# N-Palmitoyl methionine

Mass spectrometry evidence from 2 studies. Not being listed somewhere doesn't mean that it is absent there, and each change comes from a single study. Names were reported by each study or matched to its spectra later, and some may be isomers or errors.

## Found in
- cultured cells (Trypanosoma brucei brucei)	2 studies

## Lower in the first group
- cultured bloodstream-form Trypanosoma brucei brucei strain 427 cells | MMV688279 (0.5 µM, 5 h) vs DMSO | 2.4-fold (n=4)
- cultured bloodstream-form Trypanosoma brucei brucei strain 427 cells | MMV688776 (0.5 µM, 5 h) vs DMSO | 4.3-fold (n=3)
- cultured bloodstream-form Trypanosoma brucei brucei strain 427 cells | MMV688796 (0.5 µM, 5 h) vs DMSO | 2.2-fold (n=3)
- cultured bloodstream-form Trypanosoma brucei brucei strain 427 cells | MMV688797 (0.5 µM, 5 h) vs DMSO | 2.7-fold (n=4); this study has 3 more such comparisons